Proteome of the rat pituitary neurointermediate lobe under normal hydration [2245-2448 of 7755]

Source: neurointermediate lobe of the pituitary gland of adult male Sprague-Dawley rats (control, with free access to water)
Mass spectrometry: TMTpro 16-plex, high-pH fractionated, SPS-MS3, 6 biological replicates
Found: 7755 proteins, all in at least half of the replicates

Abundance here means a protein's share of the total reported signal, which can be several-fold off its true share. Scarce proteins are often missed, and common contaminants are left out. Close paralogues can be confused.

Rank	Gene	Share (%)
2245	Fkbp2	0.013
2246	Ubl4a	0.013
2247	Hint3	0.013
2248	LOC100363248	0.013
2249	Cyp4f5	0.013
2250	Fggy	0.013
2251	Serpini1	0.013
2252	Clic1	0.013
2253	Creld1	0.013
2254	Sec13	0.013
2255	Mri1	0.013
2256	Camsap1	0.013
2257	Abcf3	0.013
2258	Aplp1	0.013
2259	Lrsam1	0.013
2260	Itsn2	0.013
2261	Anpep	0.013
2262	J7JVB9	0.013
2263	Klc4	0.013
2264	Rmdn2	0.013
2265	Kidins220	0.013
2266	Strbp	0.013
2267	Akr1c9	0.013
2268	Lyn	0.013
2269	Arfgap1	0.013
2270	Capn6	0.013
2271	Atrx	0.013
2272	Ak3	0.013
2273	Gtf3c1	0.013
2274	Col6a5	0.013
2275	Tap2	0.013
2276	Xrn1	0.013
2277	Pank4	0.013
2278	Tomm40	0.013
2279	Pml	0.013
2280	Nudt5	0.013
2281	Chmp5	0.013
2282	Mta2	0.013
2283	Mapre2	0.013
2284	Guk1	0.013
2285	Mpc2	0.013
2286	Gmfb	0.013
2287	Pde4b	0.013
2288	Kng1	0.013
2289	Ankrd28	0.013
2290	Adnp	0.013
2291	Arhgef12	0.013
2292	Ddx42	0.013
2293	Pnpla6	0.013
2294	Cr1l	0.013
2295	Optn	0.013
2296	Acsf3	0.013
2297	Prosc	0.013
2298	Fuk	0.013
2299	Hnrnph1	0.013
2300	Pkp4	0.013
2301	Map2k4	0.013
2302	RGD1562390	0.013
2303	Dpp4	0.013
2304	Rbp4	0.013
2305	Slit3	0.013
2306	Cops6	0.013
2307	Dnajb9	0.013
2308	Stub1	0.013
2309	Map2k2	0.013
2310	Ermp1	0.013
2311	Pelo	0.013
2312	Nfkb1	0.013
2313	Ap3s2	0.013
2314	Rab30	0.013
2315	Hexa	0.012
2316	LOC684352	0.012
2317	Tsta3	0.012
2318	Eif3f	0.012
2319	Srsf4	0.012
2320	Eif3i	0.012
2321	Cd47	0.012
2322	Coro1b	0.012
2323	Prkab1	0.012
2324	Ctnnbl1	0.012
2325	Prpf3	0.012
2326	Fdps	0.012
2327	Krt19	0.012
2328	Cdh9	0.012
2329	Abca9	0.012
2330	Hnrnpf	0.012
2331	Iqsec1	0.012
2332	Phka1	0.012
2333	Igtp	0.012
2334	Wfs1	0.012
2335	COXII	0.012
2336	Psmb3	0.012
2337	Ube2l3	0.012
2338	Snrpa	0.012
2339	Nae1	0.012
2340	Arhgap21	0.012
2341	Fto	0.012
2342	Psma2	0.012
2343	Nup160	0.012
2344	Jam2	0.012
2345	Tceal3	0.012
2346	Pdp1	0.012
2347	Trir	0.012
2348	Mtmr1	0.012
2349	Abi1	0.012
2350	Fyco1	0.012
2351	LOC652956	0.012
2352	Ebna1bp2	0.012
2353	Cant1	0.012
2354	Pik3r1	0.012
2355	Eif2b5	0.012
2356	RT1-EC2	0.012
2357	Nedd8	0.012
2358	RGD1561636	0.012
2359	Aspscr1	0.012
2360	Tmed7	0.012
2361	Rpl27	0.012
2362	Hid1	0.012
2363	Sms	0.012
2364	Pmm1	0.012
2365	Arhgap5	0.012
2366	Ilkap	0.012
2367	Ltn1	0.012
2368	Slc4a1	0.012
2369	LOC100364568	0.012
2370	Hook1	0.012
2371	Rb1cc1	0.012
2372	Eif2ak2	0.012
2373	LOC681371	0.012
2374	Dmap1	0.012
2375	Nxf1	0.012
2376	Plin3	0.012
2377	Rac1	0.012
2378	Pxn	0.012
2379	Tnxa-ps1	0.012
2380	Tubgcp3	0.012
2381	Hacl1	0.012
2382	Tmem43	0.012
2383	Cox7a2l	0.012
2384	Fabp3	0.012
2385	Pdcd5	0.012
2386	Itih2	0.012
2387	Gpd1l	0.012
2388	Xrcc4	0.012
2389	Ppp6r3	0.012
2390	Ddhd2	0.012
2391	Ubxn6	0.012
2392	Tbcel	0.012
2393	Nipsnap1	0.012
2394	LOC497773	0.012
2395	Rps23	0.012
2396	Mum1l1	0.012
2397	Tsc22d1	0.012
2398	Vps4b	0.012
2399	Wdr37	0.012
2400	Tmed4	0.012
2401	Fkbp8	0.012
2402	Acp6	0.012
2403	Poglut1	0.012
2404	Akt1	0.012
2405	Reep5	0.012
2406	Trappc6b	0.012
2407	Nrsn1	0.012
2408	Engase	0.012
2409	Ppp2cb	0.012
2410	Amt	0.012
2411	Snw1	0.012
2412	RGD1307158	0.012
2413	Mat2a	0.012
2414	Slc39a6	0.012
2415	Abcc4	0.012
2416	Rpl11	0.012
2417	Clcn3	0.012
2418	Mpp6	0.012
2419	Kank4	0.012
2420	Zc3hav1	0.012
2421	Eif4e	0.012
2422	Wdr35	0.012
2423	C2cd5	0.012
2424	Efr3b	0.012
2425	Tmem214	0.012
2426	Acyp1	0.012
2427	Galnt1	0.012
2428	Pofut2	0.012
2429	Pvalb	0.012
2430	Rimbp2	0.012
2431	Plekhg5	0.012
2432	Vps8	0.012
2433	Ubqln2	0.012
2434	Rasa4	0.012
2435	Txnrd2	0.012
2436	Gsta6	0.012
2437	Prpf19	0.012
2438	Agk	0.012
2439	Apex1	0.012
2440	Umps	0.012
2441	Stt3b	0.012
2442	Colec12	0.012
2443	Fam20b	0.012
2444	Pmpcb	0.012
2445	Vps26a	0.012
2446	Atad1	0.012
2447	Bphl	0.012
2448	Fam98a	0.012